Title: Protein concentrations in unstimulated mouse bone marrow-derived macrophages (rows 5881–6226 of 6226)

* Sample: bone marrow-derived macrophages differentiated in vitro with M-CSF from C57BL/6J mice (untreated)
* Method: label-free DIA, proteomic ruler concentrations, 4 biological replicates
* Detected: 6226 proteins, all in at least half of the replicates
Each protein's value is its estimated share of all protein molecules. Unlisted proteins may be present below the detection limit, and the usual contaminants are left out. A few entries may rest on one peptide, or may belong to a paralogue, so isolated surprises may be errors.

Rank,Gene,Description,Share (ppm),Detected in
5881,Cdc27,Cell division cycle protein 27 homolog,0.14,4/4
5882,Ankrd27,Ankyrin repeat domain-containing protein 27,0.13,4/4
5883,Tasor,Protein TASOR,0.13,4/4
5884,Dut,Deoxyuridine 5'-triphosphate nucleotidohydrolase,0.13,4/4
5885,Spout1,28S rRNA (uridine-N(3))-methyltransferase,0.13,4/4
5886,Hcfc2,Host cell factor 2,0.13,4/4
5887,Mustn1,Musculoskeletal embryonic nuclear protein 1,0.13,3/4
5888,Mad2l1bp,MAD2L1-binding protein,0.13,4/4
5889,Cars2,"Probable cysteine--tRNA ligase, mitochondrial",0.13,4/4
5890,Clec16a,Protein CLEC16A,0.13,3/4
5891,Urb2,URB2 ribosome biogenesis 2 homolog (S. cerevisiae),0.13,4/4
5892,Gbp1,Guanylate-binding protein 1,0.13,4/4
5893,Esrra/Esrrb,Steroid hormone receptor ERR1,0.13,4/4
5894,Tut4,Terminal uridylyltransferase 4,0.13,4/4
5895,Prorp,Mitochondrial ribonuclease P catalytic subunit,0.13,3/4
5896,Pcm1,Pericentriolar material 1 protein,0.13,4/4
5897,Csnk1g2,Casein kinase I isoform gamma-2,0.13,4/4
5898,Crtc2,CREB-regulated transcription coactivator 2,0.13,4/4
5899,Dnaaf1,Dynein axonemal assembly factor 1,0.12,4/4
5900,Cnnm3,Metal transporter CNNM3,0.12,4/4
5901,Ap4e1,AP-4 complex subunit epsilon-1,0.12,4/4
5902,Flnc,Filamin-C,0.12,4/4
5903,Col6a3,"Collagen, type VI, alpha 3",0.12,4/4
5904,Chd2,Chromodomain-helicase-DNA-binding protein 2,0.12,4/4
5905,Map3k6,Mitogen-activated protein kinase kinase kinase 6,0.12,4/4
5906,Or9s13,Olfactory receptor 9S13,0.12,4/4
5907,Kif16b,Kinesin-like protein KIF16B,0.12,4/4
5908,Ankrd52,Serine/threonine-protein phosphatase 6 regulatory ankyrin repeat subunit C,0.12,4/4
5909,Ptk7,Inactive tyrosine-protein kinase 7,0.12,4/4
5910,Rapgef5,Rap guanine nucleotide exchange factor 5,0.12,4/4
5911,Dcp2,m7GpppN-mRNA hydrolase,0.12,4/4
5912,Fbxo30,F-box only protein 30,0.12,4/4
5913,Slc2a9,"Solute carrier family 2, facilitated glucose transporter member 9",0.12,4/4
5914,Mtg1,Mitochondrial ribosome-associated GTPase 1,0.12,4/4
5915,Lrrk1,Leucine-rich repeat serine/threonine-protein kinase 1,0.11,3/4
5916,H2bc14,Histone H2B type 1-M,0.11,3/4
5917,Sik2,Serine/threonine-protein kinase SIK2,0.11,4/4
5918,Abhd15,Protein ABHD15,0.11,4/4
5919,Rbpms2/Rbpms,RNA-binding protein with multiple splicing 2,0.11,3/4
5920,Cdkal1,Threonylcarbamoyladenosine tRNA methylthiotransferase,0.11,4/4
5921,Jak2,Tyrosine-protein kinase JAK2,0.11,3/4
5922,Mief1,Mitochondrial dynamics protein MID51,0.11,4/4
5923,P33monox,Putative monooxygenase p33MONOX,0.11,4/4
5924,Nlrp1a,"NACHT, LRR and PYD domains-containing protein 1a",0.11,4/4
5925,Hltf,Helicase-like transcription factor,0.11,4/4
5926,Nsmaf,Protein FAN,0.11,4/4
5927,Atg2a,Autophagy-related protein 2 homolog A,0.11,4/4
5928,Flrt2,Leucine-rich repeat transmembrane protein FLRT2,0.11,4/4
5929,Gpatch8,G patch domain-containing protein 8,0.11,4/4
5930,Cbll1,E3 ubiquitin-protein ligase Hakai,0.11,4/4
5931,Kif21b,Kinesin-like protein KIF21B,0.1,4/4
5932,Riok2,Serine/threonine-protein kinase RIO2,0.1,4/4
5933,Kansl3,KAT8 regulatory NSL complex subunit 3,0.1,4/4
5934,Col12a1,Collagen alpha-1(XII) chain,0.1,4/4
5935,Dhrs13,Dehydrogenase/reductase SDR family member 13,0.1,4/4
5936,Slc36a4,Neutral amino acid uniporter 4,0.1,4/4
5937,Cdk5rap2,CDK5 regulatory subunit-associated protein 2,0.1,4/4
5938,Lyst,Lysosomal-trafficking regulator,0.1,4/4
5939,Chd8,Chromodomain-helicase-DNA-binding protein 8,0.1,4/4
5940,Gpn1,GPN-loop GTPase 1,0.1,4/4
5941,Smn1,Survival motor neuron protein,0.1,4/4
5942,Myo10,Unconventional myosin-X,0.1,4/4
5943,Cxcr4,C-X-C chemokine receptor type 4,0.1,4/4
5944,Mphosph8,M-phase phosphoprotein 8,0.1,4/4
5945,Bltp2,Bridge-like lipid transfer protein family member 2,0.1,4/4
5946,Slfn9,Schlafen family member 9,0.1,3/4
5947,Pus3,tRNA pseudouridine(38/39) synthase,0.099,4/4
5948,Ino80,Chromatin-remodeling ATPase INO80,0.099,4/4
5949,Gemin4,Gem (Nuclear organelle) associated protein 4,0.099,3/4
5950,Hps1,BLOC-3 complex member HPS1,0.098,4/4
5951,Pnpla6,Patatin-like phospholipase domain-containing protein 6,0.098,4/4
5952,Tnfaip3,Tumor necrosis factor alpha-induced protein 3,0.097,3/4
5953,Rad17,Cell cycle checkpoint protein RAD17,0.097,4/4
5954,Dgkq,Diacylglycerol kinase theta,0.097,4/4
5955,Nod1,Nucleotide-binding oligomerization domain-containing protein 1,0.096,3/4
5956,St7,Suppressor of tumorigenicity 7 protein,0.095,4/4
5957,Col2a1,Collagen alpha-1(II) chain,0.095,3/4
5958,Polr3b,DNA-directed RNA polymerase III subunit RPC2,0.095,4/4
5959,Jmjd1c,Probable JmjC domain-containing histone demethylation protein 2C,0.095,4/4
5960,H2bc3,Histone H2B type 1-B,0.095,3/4
5961,Hmcn2,Hemicentin-2,0.094,4/4
5962,Srr,Serine racemase,0.094,4/4
5963,Pcgf5,Polycomb group RING finger protein 5,0.094,3/4
5964,Pde2a,"cGMP-dependent 3',5'-cyclic phosphodiesterase",0.093,4/4
5965,Znf263,Zinc finger protein 263,0.093,4/4
5966,Fchsd2,F-BAR and double SH3 domains protein 2,0.093,4/4
5967,Rilpl1,RILP-like protein 1,0.092,4/4
5968,IntS13,Integrator complex subunit 13,0.092,4/4
5969,Scaf11,SR-related CTD-associated factor 11,0.092,4/4
5970,Emilin1,EMILIN-1,0.092,4/4
5971,Usp40,Ubiquitin carboxyl-terminal hydrolase 40,0.091,4/4
5972,Atrn,Attractin,0.091,4/4
5973,Med4,Mediator of RNA polymerase II transcription subunit 4,0.09,4/4
5974,Loxhd1,Lipoxygenase homology domain-containing protein 1,0.089,4/4
5975,Nrros,Transforming growth factor beta activator LRRC33,0.089,4/4
5976,Atf2/Atf7,Cyclic AMP-dependent transcription factor ATF-2,0.089,4/4
5977,Camsap2,Calmodulin-regulated spectrin-associated protein 2,0.088,4/4
5978,Hspg2,Basement membrane-specific heparan sulfate proteoglycan core protein,0.088,4/4
5979,Plcb2,"1-phosphatidylinositol 4,5-bisphosphate phosphodiesterase beta-2",0.088,3/4
5980,Khnyn,Protein KHNYN,0.087,3/4
5981,Nos2,"Nitric oxide synthase, inducible",0.087,4/4
5982,Lrba,Lipopolysaccharide-responsive and beige-like anchor protein,0.086,4/4
5983,Zbtb21,Zinc finger and BTB domain-containing 21,0.086,4/4
5984,B3galt4,"Beta-1,3-galactosyltransferase 4",0.085,4/4
5985,Bptf,Bromodomain PHD finger transcription factor,0.084,4/4
5986,Def8,Differentially expressed in FDCP 8,0.084,4/4
5987,Med6,Mediator of RNA polymerase II transcription subunit 6,0.084,4/4
5988,Katnbl1,KATNB1-like protein 1,0.084,3/4
5989,Traf3,TNF receptor-associated factor 3,0.084,4/4
5990,Grpel2,"GrpE protein homolog 2, mitochondrial",0.083,4/4
5991,Cyp27a1,"Sterol 26-hydroxylase, mitochondrial",0.083,4/4
5992,Ctnnd2/Pkp4,Catenin delta-2,0.083,3/4
5993,Rbbp6,E3 ubiquitin-protein ligase RBBP6,0.083,4/4
5994,Dgcr8,Microprocessor complex subunit DGCR8,0.082,3/4
5995,Gpr155,Lysosomal cholesterol signaling protein,0.082,4/4
5996,Mycbp2,E3 ubiquitin-protein ligase MYCBP2,0.081,4/4
5997,Surf2,Surfeit locus protein 2,0.081,4/4
5998,Plekhg2,Pleckstrin homology domain-containing family G member 2,0.081,3/4
5999,Vwf,von Willebrand factor,0.081,4/4
6000,Mrc2,C-type mannose receptor 2,0.08,4/4
6001,Vps13d,Vacuolar protein sorting 13D,0.08,4/4
6002,Smg7,Nonsense-mediated mRNA decay factor SMG7,0.08,4/4
6003,Nhej1,Non-homologous end-joining factor 1,0.08,4/4
6004,Ep400,E1A-binding protein p400,0.08,4/4
6005,Map3k1,Mitogen-activated protein kinase kinase kinase 1,0.08,4/4
6006,Cdan1,Codanin-1,0.079,4/4
6007,AU041133,Expressed sequence AU041133,0.079,4/4
6008,Kdm4a,Lysine-specific demethylase 4A,0.079,4/4
6009,Fhl2,Four and a half LIM domains protein 2,0.078,4/4
6010,Kntc1,Kinetochore-associated protein 1,0.078,4/4
6011,Smarca2,SWI/SNF-related matrix-associated actin-dependent regulator of chromatin subfamily A member 2,0.077,3/4
6012,Dnajc25,DnaJ homolog subfamily C member 25,0.076,4/4
6013,Phf3,PHD finger protein 3,0.075,4/4
6014,Mtcl2,Microtubule cross-linking factor 2,0.074,4/4
6015,Arhgef12,Rho guanine nucleotide exchange factor 12,0.074,4/4
6016,Cxxc1,CXXC-type zinc finger protein 1,0.074,4/4
6017,Gna11,Guanine nucleotide-binding protein subunit alpha-11,0.074,4/4
6018,Ep300,Histone acetyltransferase p300,0.074,4/4
6019,Irf2bp1,Interferon regulatory factor 2-binding protein 1,0.073,4/4
6020,Ubqln4,Ubiquilin-4,0.073,3/4
6021,Rbfox3/Rbfox2/Rbfox1,RNA binding protein fox-1 homolog 3,0.073,3/4
6022,Ncapg2,Condensin-2 complex subunit G2,0.073,4/4
6023,Tgoln1,Trans-Golgi network integral membrane protein 1,0.072,4/4
6024,Plekhm3,Pleckstrin homology domain-containing family M member 3,0.072,4/4
6025,Brap,BRCA1-associated protein,0.072,4/4
6026,Ulk1,Serine/threonine-protein kinase ULK1,0.071,4/4
6027,Ubr1,E3 ubiquitin-protein ligase UBR1,0.07,4/4
6028,Taf1,Transcription initiation factor TFIID subunit 1,0.07,4/4
6029,Atad2b,"ATPase family, AAA domain-containing 2B",0.069,3/4
6030,Med14,Mediator of RNA polymerase II transcription subunit 14,0.069,4/4
6031,Rreb1,Ras-responsive element-binding protein 1,0.068,4/4
6032,Spen,Msx2-interacting protein,0.068,4/4
6033,Pcnt,Pericentrin,0.068,4/4
6034,Itpripl1,"Inositol 1,4,5-trisphosphate receptor-interacting protein-like 1",0.068,3/4
6035,Btbd9,BTB/POZ domain-containing protein 9,0.067,3/4
6036,Med12,Mediator of RNA polymerase II transcription subunit 12,0.067,4/4
6037,Polr1a,DNA-directed RNA polymerase I subunit RPA1,0.067,4/4
6038,Tfcp2,Alpha-globin transcription factor CP2,0.065,4/4
6039,Klhdc2,Kelch domain-containing protein 2,0.064,2/4
6040,Dst,Dystonin,0.064,4/4
6041,Sos1,Son of sevenless homolog 1,0.064,4/4
6042,Map3k4,Mitogen-activated protein kinase kinase kinase 4,0.063,4/4
6043,Top2a,DNA topoisomerase 2-alpha,0.063,4/4
6044,Ccl5,C-C motif chemokine 5,0.063,2/4
6045,Rnft1,E3 ubiquitin-protein ligase RNFT1,0.063,4/4
6046,Ddx55,ATP-dependent RNA helicase DDX55,0.063,4/4
6047,Dhx37,DEAH (Asp-Glu-Ala-His) box polypeptide 37,0.063,4/4
6048,Nectin4,Nectin-4,0.063,4/4
6049,Acad10,Acyl-CoA dehydrogenase family member 10,0.062,4/4
6050,Ncor2,Nuclear receptor corepressor 2,0.062,4/4
6051,Ttc13,Tetratricopeptide repeat domain 13,0.062,3/4
6052,Ddx49,Probable ATP-dependent RNA helicase DDX49,0.061,4/4
6053,Rbm33,RNA-binding protein 33,0.061,4/4
6054,Rrp36,Ribosomal RNA processing protein 36 homolog,0.06,4/4
6055,Ralgapa1,Ral GTPase-activating protein subunit alpha-1,0.06,4/4
6056,Tarbp1,tRNA (guanosine(18)-2'-O)-methyltransferase TARBP1,0.06,3/4
6057,Arel1,Apoptosis-resistant E3 ubiquitin protein ligase 1,0.057,4/4
6058,Fiz1,Flt3-interacting zinc finger protein 1,0.057,4/4
6059,Laptm5,Lysosomal-associated transmembrane protein 5,0.057,3/4
6060,Znf24,Zinc finger protein 24,0.057,4/4
6061,Ints2,Integrator complex subunit 2,0.056,3/4
6062,C7,Complement component C7,0.055,4/4
6063,Unc119,Protein unc-119 homolog A,0.055,4/4
6064,Rictor,Rapamycin-insensitive companion of mTOR,0.054,3/4
6065,Spin2d,"Spindlin family, member 2D",0.054,3/4
6066,Rbl2,Retinoblastoma-like protein 2,0.054,3/4
6067,Mettl3,N(6)-adenosine-methyltransferase catalytic subunit METTL3,0.054,3/4
6068,Caap1,Caspase activity and apoptosis inhibitor 1,0.053,4/4
6069,Nccrp1,F-box only protein 50,0.053,4/4
6070,Slu7,Pre-mRNA-splicing factor SLU7,0.053,4/4
6071,Wbp4,WW domain-binding protein 4,0.052,4/4
6072,Fastkd5,"FAST kinase domain-containing protein 5, mitochondrial",0.051,4/4
6073,Kdm4b,Lysine-specific demethylase 4B,0.051,2/4
6074,Uaca,Uveal autoantigen with coiled-coil domains and ankyrin repeats,0.051,4/4
6075,Golim4,Golgi integral membrane protein 4,0.051,4/4
6076,Ythdc2,3'-5' RNA helicase YTHDC2,0.05,3/4
6077,Mgrn1,E3 ubiquitin-protein ligase MGRN1,0.05,4/4
6078,Tbc1d8,TBC1 domain family member 8,0.05,4/4
6079,Ddx19b,RNA helicase,0.049,4/4
6080,Wdr47,WD repeat-containing protein 47,0.049,4/4
6081,Mfsd11,UNC93-like protein MFSD11,0.048,4/4
6082,Slc7a6,Y+L amino acid transporter 2,0.048,3/4
6083,Itpkc,Inositol-trisphosphate 3-kinase C,0.048,4/4
6084,Fhl1,Four and a half LIM domains protein 1,0.048,3/4
6085,Nol8,Nucleolar protein 8,0.047,3/4
6086,Epb41l3,Band 4.1-like protein 3,0.046,2/4
6087,Dhx8,ATP-dependent RNA helicase DHX8,0.046,4/4
6088,Bin3,Bridging integrator 3,0.046,3/4
6089,Adnp2,Activity-dependent neuroprotector homeobox protein 2,0.045,3/4
6090,Esf1,ESF1 homolog,0.045,3/4
6091,Siglec12,Sialic acid-binding Ig-like lectin 12,0.044,2/4
6092,Mmp14,Matrix metalloproteinase-14,0.044,2/4
6093,Dcun1d2,DCN1-like protein 2,0.044,2/4
6094,Tti1,TELO2-interacting protein 1 homolog,0.044,4/4
6095,Cep41,Centrosomal protein of 41 kDa,0.043,4/4
6096,Zfp184,Zinc finger protein 184,0.043,4/4
6097,Orai2,Protein orai-2,0.043,4/4
6098,Ccndbp1,Cyclin-D1-binding protein 1,0.043,3/4
6099,Ccnl2,Cyclin-L2,0.042,4/4
6100,Mdn1,Midasin,0.041,4/4
6101,Haus4,HAUS augmin-like complex subunit 4,0.039,4/4
6102,Ndufaf5,"Arginine-hydroxylase NDUFAF5, mitochondrial",0.039,4/4
6103,Ncapd3,Condensin-2 complex subunit D3,0.039,4/4
6104,Angptl1/Angptl2,Angiopoietin-related protein 1,0.037,4/4
6105,Taf5,Transcription initiation factor TFIID subunit 5,0.037,4/4
6106,Sike1,Suppressor of IKBKE 1,0.037,4/4
6107,Nckap1,Nck-associated protein 1,0.037,3/4
6108,Ttc17,Tetratricopeptide repeat protein 17,0.037,4/4
6109,Slc13a3,Na(+)/dicarboxylate cotransporter 3,0.037,4/4
6110,Mical2/Mical3,[F-actin]-monooxygenase MICAL2,0.036,3/4
6111,Klhl11,Kelch-like protein 11,0.035,3/4
6112,Nrde2,Nuclear exosome regulator NRDE2,0.035,4/4
6113,Riok1,Serine/threonine-protein kinase RIO1,0.035,4/4
6114,Polr1b,DNA-directed RNA polymerase I subunit RPA2,0.035,4/4
6115,Mat1a,S-adenosylmethionine synthase isoform type-1,0.035,4/4
6116,Itpr1,"Inositol 1,4,5-trisphosphate-gated calcium channel ITPR1",0.034,4/4
6117,Bahcc1,BAH and coiled-coil domain-containing protein 1,0.034,4/4
6118,Tmem51,Transmembrane protein 51,0.034,4/4
6119,Tnfrsf1a,Tumor necrosis factor receptor superfamily member 1A,0.033,4/4
6120,Abca7,ATP-binding cassette sub-family A member 7,0.033,3/4
6121,4931408C20Rik,RIKEN cDNA 4931408C20 gene,0.033,4/4
6122,2310050C09Rik,RIKEN cDNA 2310050C09 gene,0.033,3/4
6123,Otud7b,OTU domain-containing protein 7B,0.032,3/4
6124,Gabpb1,GA-binding protein subunit beta-1,0.032,4/4
6125,Yaf2,YY1-associated factor 2,0.031,4/4
6126,Hal,Histidine ammonia-lyase,0.031,4/4
6127,Polr3e,DNA-directed RNA polymerase III subunit RPC5,0.031,3/4
6128,Adck2,Uncharacterized aarF domain-containing protein kinase 2,0.031,3/4
6129,Pcf11,Pre-mRNA cleavage complex 2 protein Pcf11,0.03,4/4
6130,Sacs,Sacsin,0.03,3/4
6131,Urb1,Nucleolar pre-ribosomal-associated protein 1,0.03,4/4
6132,Atad2,ATPase family AAA domain-containing protein 2,0.029,3/4
6133,Maco1,Macoilin,0.029,4/4
6134,Rif1,Telomere-associated protein RIF1,0.028,3/4
6135,Notch1,Neurogenic locus notch homolog protein 1,0.028,4/4
6136,Secisbp2,Selenocysteine insertion sequence-binding protein 2,0.028,4/4
6137,Man2a2,Alpha-mannosidase 2x,0.027,3/4
6138,Apba1,Amyloid-beta A4 precursor protein-binding family A member 1,0.027,4/4
6139,Mfge8,Lactadherin,0.027,4/4
6140,Klra2,Killer cell lectin-like receptor 2,0.026,3/4
6141,Kif13a,Kinesin-like protein KIF13A,0.025,4/4
6142,R3hcc1,R3H and coiled-coil domain-containing protein 1,0.025,4/4
6143,Traf3ip3,TRAF3-interacting JNK-activating modulator,0.025,3/4
6144,Tnks1bp1,182 kDa tankyrase-1-binding protein,0.024,4/4
6145,Klhdc10,Kelch domain-containing protein 10,0.024,4/4
6146,Tmco3,Transmembrane and coiled-coil domain-containing protein 3,0.024,3/4
6147,Atf6b,Cyclic AMP-dependent transcription factor ATF-6 beta,0.023,3/4
6148,Naip7,Baculoviral IAP repeat-containing protein 1g,0.023,2/4
6149,Enah,Protein enabled homolog,0.023,4/4
6150,Asb3,Ankyrin repeat and SOCS box protein 3,0.023,2/4
6151,Aven,Cell death regulator Aven,0.023,4/4
6152,Eral1,"GTPase Era, mitochondrial",0.022,4/4
6153,Banp,Protein BANP,0.021,4/4
6154,Arhgef9,Collybistin,0.021,2/4
6155,Sipa1l3,Signal-induced proliferation-associated 1-like protein 3,0.021,4/4
6156,Cfap36,Cilia- and flagella-associated protein 36,0.021,4/4
6157,Zbtb11,Zinc finger and BTB domain-containing protein 11,0.021,4/4
6158,Ehmt2,Histone-lysine N-methyltransferase EHMT2,0.02,3/4
6159,Usp33,Ubiquitin carboxyl-terminal hydrolase 33,0.02,3/4
6160,Pde4dip,Myomegalin,0.019,4/4
6161,Duox2,NAD(P)H oxidase (H(2)O(2)-forming),0.018,4/4
6162,Entr1,Endosome-associated-trafficking regulator 1,0.018,3/4
6163,Tent4b,Terminal nucleotidyltransferase 4B,0.017,4/4
6164,Pnisr,Arginine/serine-rich protein PNISR,0.017,3/4
6165,Ncor1,Nuclear receptor corepressor 1,0.017,4/4
6166,Cenpc,Centromere protein C,0.017,4/4
6167,Usp35,Ubiquitin-specific peptidase 35,0.017,3/4
6168,Adgre5,Adhesion G protein-coupled receptor E5,0.016,4/4
6169,Cpeb3/Cpeb2,Cytoplasmic polyadenylation element-binding protein 3,0.016,2/4
6170,Rsbn1,Lysine-specific demethylase 9,0.014,4/4
6171,Prr14l,Proline-rich 14-like,0.014,4/4
6172,Zup1,Zinc finger-containing ubiquitin peptidase 1,0.014,3/4
6173,Tapt1,Transmembrane anterior posterior transformation protein 1,0.014,4/4
6174,Ptger2,Prostaglandin E2 receptor EP2 subtype,0.013,4/4
6175,2410002F23Rik,RIKEN cDNA 2410002F23 gene,0.013,2/4
6176,Kmt2d,Histone-lysine N-methyltransferase 2D,0.013,4/4
6177,Zfand3,AN1-type zinc finger protein 3,0.012,4/4
6178,Dgkh,Diacylglycerol kinase eta,0.012,4/4
6179,Btd,Biotinidase,0.012,4/4
6180,Tdrd3,Tudor domain-containing protein 3,0.012,4/4
6181,Akap1,"A-kinase anchor protein 1, mitochondrial",0.012,4/4
6182,Pcnx4,Pecanex-like protein 4,0.012,4/4
6183,Cdyl,Chromodomain Y-like protein,0.012,4/4
6184,Il4r,Interleukin-4 receptor subunit alpha,0.011,2/4
6185,Crybg3,Beta/gamma crystallin domain-containing protein 3,0.011,3/4
6186,Gtf3c1,General transcription factor 3C polypeptide 1,0.011,4/4
6187,Akna,Microtubule organization protein AKNA,0.011,4/4
6188,Cgnl1,Cingulin-like protein 1,0.011,4/4
6189,Nlrc5,Protein NLRC5,0.0098,4/4
6190,Tmem63b,Mechanosensitive cation channel TMEM63B,0.0095,4/4
6191,Cenph,Centromere protein H,0.0091,3/4
6192,Hip1r,Huntingtin-interacting protein 1-related protein,0.0089,4/4
6193,Fbxo42,F-box only protein 42,0.0088,3/4
6194,Hbp1,HMG box-containing protein 1,0.0088,4/4
6195,Edrf1,Erythroid differentiation-related factor 1,0.0087,3/4
6196,Smox,Spermine oxidase,0.0086,4/4
6197,Smc6,Structural maintenance of chromosomes protein 6,0.0086,4/4
6198,Slc24a1,Sodium/potassium/calcium exchanger 1,0.0085,3/4
6199,Pcdhb20,Protocadherin beta 20,0.0077,2/4
6200,Cep120,Centrosomal protein of 120 kDa,0.0073,3/4
6201,Selenon,Selenoprotein N,0.0072,2/4
6202,Fbxl18,F-box and leucine-rich repeat protein 18,0.007,2/4
6203,Lox,Protein-lysine 6-oxidase,0.0068,3/4
6204,Dhx35,RNA helicase,0.0068,2/4
6205,Bap1,Ubiquitin carboxyl-terminal hydrolase BAP1,0.0067,2/4
6206,Naip5,Baculoviral IAP repeat-containing protein 1e,0.0067,4/4
6207,Bicra,BRD4-interacting chromatin-remodeling complex-associated protein,0.0065,2/4
6208,Card11,Caspase recruitment domain-containing protein 11,0.0063,2/4
6209,Dgka,Diacylglycerol kinase alpha,0.0061,2/4
6210,Alas1,"5-aminolevulinate synthase, non-specific, mitochondrial",0.0057,2/4
6211,Lamc1,Laminin subunit gamma-1,0.0055,4/4
6212,Insr,Insulin receptor,0.0053,4/4
6213,Phactr2,Phosphatase and actin regulator,0.0047,3/4
6214,Mdc1,Mediator of DNA damage checkpoint protein 1,0.0047,3/4
6215,Rnf10,E3 ubiquitin-protein ligase RNF10,0.0046,4/4
6216,Ppp1r13b,Apoptosis-stimulating of p53 protein 1,0.0043,4/4
6217,Cntrl,Centriolin,0.0037,3/4
6218,Foxj2,Forkhead box protein J2,0.0036,2/4
6219,Mllt6,Myeloid/lymphoid or mixed-lineage leukemia,0.0034,3/4
6220,Nprl2,GATOR1 complex protein NPRL2,0.0028,2/4
6221,Tmcc1,Transmembrane and coiled-coil domains protein 1,0.0027,3/4
6222,Prkdc,DNA-dependent protein kinase catalytic subunit,0.0026,4/4
6223,Tnrc6c,Trinucleotide repeat-containing gene 6C protein,0.0017,4/4
6224,Szt2,KICSTOR complex protein SZT2,0.00085,3/4
6225,Sptbn5,"Spectrin beta, non-erythrocytic 5",0.00066,2/4
6226,Fpr1,fMet-Leu-Phe receptor,0.0000022,2/4